Ubiquitin carboxyl-terminal hydrolase 15 (USP15) in Homo sapiens (entries 1 to 281 of 844)

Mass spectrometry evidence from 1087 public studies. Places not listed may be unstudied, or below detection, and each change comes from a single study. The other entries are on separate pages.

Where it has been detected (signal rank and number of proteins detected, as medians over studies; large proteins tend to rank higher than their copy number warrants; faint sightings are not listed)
• lung microvascular endothelial cells	no. 190 of 4600 (1 study)
• LM2 cells	no. 290 of 7400 (1 study)
• reticulocytes	no. 150 of 1200 (1 study)
• bone marrow reticulocytes	no. 180 of 1700 (1 study)
• lymphoblastoid cells	no. 330 of 3600 (2 studies, 220 to 440)
• TEX cells	no. 460 of 6800 (1 study)
• NCI-H1568 cells	no. 480 of 7200 (1 study)
• THP-1 macrophages (Homo sapiens with Vaccinia virus)	no. 520 of 7200 (1 study)
• MDA-MB-231-LM2 cells	no. 500 of 5600 (1 study)
• KM12L4a cells	no. 550 of 5600 (1 study)
• MCF7 and T47D cells	no. 640 of 7400 (1 study)
• RC-K8 cells	no. 670 of 7800 (1 study)
• red blood cells	no. 190 of 620 (6 studies, 110 to 230)
• mammary epithelial and breast cancer cell lines	no. 530 of 4300 (1 study)
• SCaBER cells	no. 600 of 5400 (1 study)
• SCC13 cells	no. 560 of 4400 (1 study)
• osteosarcoma cells	no. 720 of 7100 (1 study)
• foreskin fibroblasts	no. 630 of 4900 (2 studies, 440 to 830)
• cervical squamous cell carcinoma cells	no. 730 of 6300 (1 study)
• GP2d cells	no. 730 of 6200 (1 study)
• MRC-5 cells (Homo sapiens with Simian adenovirus Y25 with Severe acute respiratory syndrome coronavirus 2)	no. 720 of 5900 (1 study)
• organotypic epidermis	no. 790 of 6700 (1 study)
• OCI-Ly1 cells	no. 860 of 7900 (1 study)
• UT-7 cells	no. 750 of 5900 (1 study)
• testis	no. 740 of 5700 (1 study)
• HCCLM3 cells	no. 750 of 5800 (1 study)
• giant cell tumor of bone cells	no. 840 of 7000 (1 study)
• imBMEP-A cells	no. 600 of 3500 (1 study)
• NCI-H929 cells	no. 950 of 8500 (1 study)
• NALM-6 cells	no. 930 of 8100 (1 study)
• low-density neutrophils	no. 590 of 3200 (1 study)
• 1321N1 cells	no. 1100 of 11000 (1 study)
• urothelial cells (Homo sapiens with BK polyomavirus)	no. 910 of 7500 (1 study)
• urothelial cells	no. 910 of 7500 (1 study)
• A549 cells (Homo sapiens with Simian adenovirus Y25 with Severe acute respiratory syndrome coronavirus 2)	no. 850 of 6400 (1 study)
• HFFF-TERT fibroblasts	no. 880 of 6900 (2 studies, 700 to 1100)
• JJN-3 cells	no. 980 of 8400 (1 study)
• hematopoietic stem cells	no. 630 of 3500 (1 study)
• HFFF-TERT fibroblasts (Homo sapiens with Vaccinia virus)	no. 900 of 6900 (2 studies, 730 to 1100)
• kidney tubular epithelial cells	no. 1100 of 9200 (1 study)
• cancer cell lines	no. 930 of 6900 (2 studies, 470 to 1400)
• bone marrow plasma cells	no. 870 of 5900 (1 study)
• MRC-5 cells	no. 790 of 4700 (2 studies, 780 to 790)
• placenta barrier model	no. 970 of 7000 (1 study)
• KBM-7 cells	no. 1000 of 7500 (1 study)
• A549-hACE2 cells (Homo sapiens with Severe acute respiratory syndrome coronavirus 2)	no. 970 of 6700 (1 study)
• osteoblasts	no. 1000 of 7100 (1 study)
• OCI cells	no. 640 of 2900 (1 study)
• ovarian clear cell carcinoma cells	no. 940 of 6100 (1 study)
• A549-hACE2 cells	no. 980 of 6700 (1 study)
• sweat	no. 370 of 920 (2 studies, 370 to 380)
• pelvis	no. 920 of 5400 (1 study)
• SET-2 cells	no. 970 of 5900 (1 study)
• pleura	no. 940 of 5500 (1 study)
• MEL202 R625G-DEG cells	no. 1100 of 7900 (1 study)
• A673 cells	no. 980 of 5900 (2 studies, 980 to 990)
• UM-UC-3 cells	no. 820 of 4100 (2 studies, 580 to 1100)
• renal proximal tubular epithelial cells	no. 1100 of 7500 (1 study)
• gingival crevicular fluid	no. 400 of 880 (1 study)
• HFFF-TERT fibroblasts (Homo sapiens with human cytomegalovirus)	no. 1000 of 5800 (1 study)
• cerebral thrombus	no. 310 of 530 (1 study)
• fibroblasts (Homo sapiens with Murine respirovirus)	no. 1200 of 7300 (1 study)
• neutrophils	no. 730 of 2900 (5 studies, 520 to 1600)
• lymphoma cell lines	no. 1300 of 9100 (1 study)
• renal proximal tubular epithelial cells (Homo sapiens with BK polyomavirus)	no. 1200 of 7500 (1 study)
• blood	no. 420 of 950 (3 studies, 340 to 930)
• vertebra	no. 1100 of 5700 (1 study)
• fibroblasts (Homo sapiens with human cytomegalovirus)	no. 1100 of 6600 (1 study)
• brain organoids (Homo sapiens with Oropouche virus)	no. 1000 of 5200 (1 study)
• K562 cells	no. 1100 of 5900 (23 studies, middle half 480 to 1400)
• BLM cells	no. 1300 of 7700 (1 study)
• cultured breast cell line	no. 1200 of 6900 (1 study)
• LNCaP AI cells	no. 1200 of 6700 (1 study)
• cardiac organoids	no. 1200 of 6600 (1 study)
• Ewing sarcoma cells	no. 1300 of 7300 (1 study)
• prefrontal cortex	no. 1400 of 8500 (1 study)
• hTERT RPE-1 cells	no. 1300 of 7100 (3 studies, 1100 to 2300)
• 1BR3-hTERT cells	no. 1300 of 7400 (1 study)
• SD-1 cells	no. 1100 of 5700 (1 study)
• BT-549 cells	no. 1300 of 7000 (3 studies, 860 to 1600)
• AsPC-1 cells	no. 1100 of 5300 (2 studies)
• mesangial cells	no. 1300 of 6800 (1 study)
• HFFF-TERT fibroblasts (Homo sapiens with Human betaherpesvirus 5)	no. 1300 of 7000 (2 studies, 940 to 1600)
• heart left ventricle	no. 1100 of 5500 (3 studies, 800 to 1900)
• bone marrow mesenchymal stem cells	no. 1200 of 5500 (2 studies, 730 to 1600)
• HaCaT cells (Homo sapiens with Human alphaherpesvirus 1)	no. 1200 of 5800 (1 study)
• peripheral blood mononuclear cells	no. 1200 of 6100 (4 studies, 560 to 2100)
• hippocampus	no. 1100 of 4700 (2 studies)
• CA1 region of hippocampus	no. 1200 of 5300 (1 study)
• acute myeloid leukemia cells	no. 1100 of 4300 (1 study)
• SW1463 cells	no. 1500 of 8600 (1 study)
• Kasumi-1 cells	no. 1200 of 5000 (2 studies, 700 to 1600)
• trophoblast stem cells	no. 1200 of 5200 (2 studies, 480 to 1900)
• SUM159PT cells	no. 1200 of 5600 (5 studies, 840 to 2300)
• Huh1 cells	no. 1300 of 5900 (2 studies, 700 to 1800)
• OKF6/TERT1 cells	no. 1100 of 4100 (1 study)
• stratum corneum	no. 980 of 3500 (1 study)
• synovial membrane	no. 1400 of 7000 (1 study)
• MM6 cells	no. 1300 of 5900 (1 study)
• iPSC-derived cortical neurons	no. 1100 of 4600 (1 study)
• GSC456 glioblastoma stem cells	no. 1400 of 7000 (1 study)
• pancreatic cancer cells	no. 1400 of 7000 (2 studies, 1200 to 1700)
• T-ALL cells	no. 1500 of 7500 (1 study)
• A549 cells (Homo sapiens with Influenza B virus)	no. 1200 of 5300 (1 study)
• LS1034 cells	no. 1500 of 7900 (1 study)
• GAMG cells	no. 1400 of 7000 (2 studies, 1300 to 1600)
• pelvis bone marrow	no. 1300 of 5500 (1 study)
• cultured cancer cells	no. 1600 of 8300 (1 study)
• EOL-1 cells	no. 1300 of 5900 (1 study)
• luminal progenitor cells	no. 1300 of 5800 (1 study)
• CHME3 cells	no. 1100 of 3800 (1 study)
• CD34+ hematopoietic stem/progenitor cells	no. 1500 of 7000 (1 study)
• tumor pericytes	no. 1300 of 5600 (1 study)
• HUVEC-CS cells	no. 1400 of 5900 (1 study)
• skull	no. 1200 of 4200 (2 studies, 1000 to 1300)
• A549 cells (Homo sapiens with Human adenovirus C serotype 5)	no. 1300 of 5600 (1 study)
• SIG-M5 cells	no. 1400 of 5800 (1 study)
• LM3 cells	no. 1300 of 5300 (1 study)
• lymph node perfusate	no. 690 of 1500 (1 study)
• blood neutrophils	no. 1100 of 3500 (10 studies, middle half 970 to 1200)
• Panc 10.05 cells	no. 1300 of 5500 (1 study)
• THP-1 macrophages	no. 1300 of 4800 (8 studies, middle half 860 to 1700)
• middle temporal gyrus	no. 1000 of 3200 (1 study)
• urothelial tumor cells	no. 1100 of 3700 (1 study)
• RERF-LC-KJ cells	no. 1000 of 3300 (1 study)
• sensorimotor cortex	no. 1000 of 3200 (1 study)
• PL-21 cells	no. 1400 of 5700 (1 study)
• cancer-associated fibroblasts	no. 1500 of 6700 (2 studies, 440 to 2600)
• colorectal cancer organoids	no. 1500 of 6300 (2 studies, 820 to 2100)
• iPSC-derived retinal pigment epithelium	no. 1600 of 7600 (1 study)
• BJ-5ta cells	no. 1500 of 6400 (1 study)
• HEL92.1.7 cells	no. 1400 of 5800 (1 study)
• platelets	no. 1100 of 3300 (6 studies, 860 to 1800)
• nasal mucosa	no. 1200 of 4000 (1 study)
• RKO cells	no. 1400 of 5900 (7 studies, 500 to 2100)
• pancreatic tumor	no. 1700 of 8200 (2 studies, 1500 to 1900)
• memory T cells	no. 1400 of 5500 (1 study)
• SNU-C5 cells (Homo sapiens with Escherichia coli)	no. 1800 of 9100 (1 study)
• NB1 cells	no. 1700 of 8300 (2 studies, 1100 to 2300)
• THP-1 cells (Homo sapiens with Mycobacterium marinum)	no. 1000 of 3100 (1 study)
• Mono-Mac-6 cells	no. 1500 of 6000 (1 study)
• JeKo-1 cells	no. 1400 of 5500 (1 study)
• OCI-AML5 cells	no. 1500 of 5900 (1 study)
• BT-474 cells	no. 1500 of 5800 (4 studies, 640 to 2300)
• SNU-C5 cells	no. 1700 of 8000 (1 study)
• TIG-3 cells	no. 1600 of 6700 (1 study)
• ME-1 cells	no. 1500 of 5800 (1 study)
• THP-1 cells (Homo sapiens with Semliki Forest virus)	no. 1400 of 4900 (1 study)
• H1792 cells	no. 1000 of 2900 (1 study)
• midbrain organoids	no. 1300 of 4400 (2 studies, 920 to 1700)
• OCI-AML2 cells	no. 1500 of 6100 (1 study)
• Ewing sarcoma xenograft tumors (Homo sapiens with Mus musculus)	no. 1500 of 5600 (1 study)
• BxPC-3 cells	no. 1100 of 3400 (2 studies)
• NB4 cells	no. 1400 of 4900 (2 studies, 1000 to 1800)
• AML blasts	no. 1500 of 5800 (2 studies, 1500 to 1600)
• vertebra bone marrow	no. 1500 of 5400 (1 study)
• Tig120 fibroblasts	no. 1200 of 3500 (1 study)
• granulosa cells	no. 1400 of 5200 (2 studies, 1200 to 1700)
• CD4+ CAR-T cells	no. 1400 of 5100 (1 study)
• MOLT-4 cells	no. 1500 of 5600 (2 studies, 1300 to 1700)
• WM239A cells	no. 1700 of 7200 (1 study)
• HFFF2 cells	no. 1700 of 6700 (1 study)
• Hs 578T cells	no. 1500 of 5600 (2 studies, 450 to 2600)
• peripheral blood leukemia cells	no. 1500 of 5600 (3 studies, 1400 to 1500)
• RD cells	no. 1800 of 7700 (2 studies, 1600 to 1900)
• HLE-B3 cells	no. 1400 of 4600 (1 study)
• OCI-AML3 cells	no. 1500 of 5100 (2 studies, 1400 to 1500)
• MCF7-TR cells	no. 740 of 1300 (1 study)
• skull bone marrow	no. 1400 of 4300 (1 study)
• CD4+CCR6+ T cells	no. 1500 of 5000 (1 study)
• bladder cancer cell lines	no. 1500 of 4900 (1 study)
• Ramos cells	no. 1600 of 5500 (4 studies, 330 to 2600)
• MOLM-13 cells	no. 1600 of 5800 (3 studies, 1300 to 1900)
• H460 cells	no. 1700 of 6500 (1 study)
• pancreatic stellate cells	no. 1400 of 4200 (1 study)
• T24 cells	no. 1600 of 5700 (3 studies, 910 to 2000)
• iPSC-derived astrocytes (Homo sapiens with JC polyomavirus)	no. 1800 of 7600 (1 study)
• U2OS cells	no. 1500 of 5200 (18 studies, middle half 1000 to 2100)
• MCF-7 cells	no. 1500 of 4800 (28 studies, middle half 990 to 2200)
• skin-derived mast cells	no. 1400 of 4100 (1 study)
• lentoid bodies	no. 2000 of 8700 (1 study)
• HPAC cells	no. 1700 of 6100 (1 study)
• OECM-1 cells	no. 1700 of 6700 (1 study)
• THP-1 cells	no. 1500 of 4800 (17 studies, middle half 1200 to 2100)
• monocyte-derived mature dendritic cells	no. 1300 of 3900 (1 study)
• N/TERT keratinocytes	no. 1500 of 4700 (1 study)
• ACHN cells	no. 1300 of 3400 (1 study)
• SKOV3-IP1 cells	no. 1700 of 6300 (1 study)
• HaCaT cells	no. 1800 of 7100 (4 studies, 1200 to 2500)
• HPNE cells	no. 1500 of 4900 (1 study)
• ML-2 cells	no. 1700 of 5800 (1 study)
• endothelial cells	no. 1400 of 4300 (1 study)
• blood platelets	no. 1100 of 2600 (4 studies, 820 to 1400)
• intestinal epithelial cell monolayers	no. 1600 of 5500 (1 study)
• PSN1 cells	no. 2100 of 8900 (1 study)
• embryoid bodies	no. 1900 of 7200 (1 study)
• Huh7 cells (Homo sapiens with SARS coronavirus)	no. 1800 of 6500 (1 study)
• meibomian gland carcinoma cells	no. 1300 of 3800 (1 study)
• peripheral blood AML blasts	no. 1600 of 5500 (1 study)
• MDA-MB-231 cells	no. 1600 of 5100 (27 studies, middle half 1200 to 2200)
• bronchial epithelial cells (Homo sapiens with Severe acute respiratory syndrome-related coronavirus)	no. 1600 of 5400 (1 study)
• bone marrow mesenchymal stromal cells	no. 1700 of 5800 (1 study)
• SiHa cells (Homo sapiens with Human papillomavirus type 16)	no. 1400 of 3900 (1 study)
• SK-MEL-147 cells	no. 2000 of 8000 (1 study)
• pericytes	no. 1800 of 6500 (1 study)
• activated CD4+ T cells	no. 1300 of 3400 (1 study)
• B cells	no. 1600 of 4900 (2 studies, 1300 to 1800)
• dental pulp stem cells	no. 1500 of 4400 (1 study)
• WaGa cells (Homo sapiens with Merkel cell polyomavirus)	no. 1400 of 4200 (1 study)
• RPMI-8226 cells	no. 1800 of 6200 (2 studies, 1600 to 2000)
• BT-20 cells	no. 2000 of 8100 (1 study)
• BeWo b30 cells	no. 1400 of 4000 (1 study)
• UPMM3 cells	no. 1300 of 3200 (1 study)
• naive T cells	no. 1700 of 5400 (1 study)
• HCT116 cells	no. 1700 of 5400 (32 studies, middle half 1400 to 1900)
• T47D cells	no. 1500 of 4300 (8 studies, middle half 840 to 2000)
• LNCaP cells	no. 1800 of 6100 (6 studies, 1000 to 2700)
• pericytes (Homo sapiens with Human immunodeficiency virus 1 with Severe acute respiratory syndrome coronavirus 2)	no. 1800 of 6500 (1 study)
• induced neurons	no. 2000 of 7600 (3 studies, 1500 to 2700)
• SQ20B cells	no. 1300 of 3200 (1 study)
• pericytes (Homo sapiens with Severe acute respiratory syndrome coronavirus 2)	no. 1800 of 6500 (1 study)
• mesenchymal stem cells	no. 1800 of 6300 (3 studies, 1600 to 2100)
• TT cells	no. 2100 of 8100 (1 study)
• fibroblasts (Homo sapiens with Human betaherpesvirus 5)	no. 1900 of 6900 (1 study)
• dermal lymphatic endothelial cells	no. 1600 of 4600 (1 study)
• leukemic stem/progenitor cells	no. 2000 of 7800 (1 study)
• U937 cells	no. 1800 of 5800 (5 studies, 720 to 2100)
• intervertebral disc	no. 860 of 1400 (1 study)
• MKL-1 cells (Homo sapiens with Merkel cell polyomavirus)	no. 1400 of 3900 (1 study)
• bronchial epithelial cells (Homo sapiens with Severe acute respiratory syndrome coronavirus 2)	no. 1700 of 5400 (1 study)
• skeletal muscle	no. 1300 of 2900 (8 studies, middle half 910 to 1500)
• Caki-1 cells	no. 1300 of 3400 (1 study)
• SaOS-2 cells	no. 1700 of 5400 (2 studies, 1400 to 2000)
• PLB-985 cells	no. 1800 of 5900 (1 study)
• MV4-11 cells	no. 1900 of 6700 (5 studies, 1500 to 2400)
• thrombus	no. 980 of 1800 (2 studies, 470 to 1500)
• melanoma	no. 2000 of 7300 (3 studies, 1800 to 2200)
• oocytes	no. 1000 of 1900 (1 study)
• HT-29 cells	no. 2100 of 8300 (4 studies, 1500 to 2700)
• H1299 cells	no. 2000 of 7500 (2 studies, 1700 to 2400)
• U-87 MG cells	no. 1700 of 5200 (4 studies, 1100 to 3400)
• A549-ACE2 cells	no. 1800 of 5700 (3 studies, 780 to 3300)
• mature monocyte-derived dendritic cells	no. 1500 of 3800 (1 study)
• intermediate monocytes	no. 1500 of 4100 (1 study)
• A549-ACE2 cells (Homo sapiens with Severe acute respiratory syndrome coronavirus 2)	no. 1800 of 5700 (3 studies, 700 to 3300)
• epidermis	no. 1200 of 2400 (2 studies, 900 to 1500)
• A549 cells (Homo sapiens with Influenza A virus)	no. 2000 of 7100 (4 studies, 1400 to 3100)
• SK-MEL-28 cells	no. 2500 of 11000 (1 study)
• drain fluid	no. 920 of 1500 (1 study)
• CD34+ bone marrow cells	no. 1500 of 4100 (1 study)
• A549 cells	no. 1900 of 6400 (23 studies, middle half 1600 to 2500)
• SW1990 cells	no. 2000 of 7000 (1 study)
• skin organoid epidermis	no. 2000 of 7100 (1 study)
• EA.hy926 cells	no. 2200 of 7900 (2 studies, 1900 to 2500)
• bronchial epithelial cells	no. 1800 of 5500 (1 study)
• epidermis of skin equivalent	no. 1500 of 3700 (1 study)
• mature monocyte-derived dendritic cells (Homo sapiens with human herpesvirus 1)	no. 1500 of 3800 (1 study)
• white matter	no. 1800 of 5200 (2 studies, 1600 to 1900)
• monocytes	no. 1300 of 3000 (3 studies, 800 to 1500)
• HAP1 cells	no. 2100 of 7000 (12 studies, middle half 1600 to 2800)
• 2-cell embryo	no. 1900 of 6100 (1 study)
• iPSC-derived neural cells	no. 2300 of 8300 (1 study)
• PEER cells	no. 1400 of 3400 (1 study)
• HPAF-II cells	no. 1500 of 3800 (2 studies, 1300 to 1800)
• HT-1080 cells	no. 1800 of 5000 (5 studies, 1400 to 2700)
• RS4;11 cells	no. 1900 of 5800 (1 study)
• metastatic pancreatic ductal adenocarcinoma tumor	no. 2100 of 7000 (1 study)
• MFM223 and MDA-MB-231 cells	no. 2100 of 6900 (1 study)
• brain microvascular endothelial cells	no. 1700 of 4900 (5 studies, 1400 to 2900)
• D283 Med cells	no. 2400 of 9600 (1 study)
• CD8+ T cells	no. 1400 of 2900 (1 study)
• Ishikawa cells	no. 1800 of 5400 (2 studies, 1500 to 2200)
• monocyte-derived mature dendritic cells (Homo sapiens with Human alphaherpesvirus 1)	no. 1600 of 3900 (1 study)
• prostate cancer cells	no. 2100 of 7100 (3 studies, 960 to 2700)
• colon cancer cells	no. 2000 of 6100 (1 study)
• pluripotent stem cells	no. 1900 of 5600 (1 study)
• induced regulatory T cells	no. 1500 of 3500 (1 study)
• T2 cells	no. 1700 of 4700 (1 study)
• circulating osteoprogenitor cells	no. 1300 of 2900 (1 study)
• H441 cells	no. 2200 of 7600 (3 studies, 2000 to 2800)
• A375 cells	no. 2000 of 6000 (13 studies, middle half 1600 to 2300)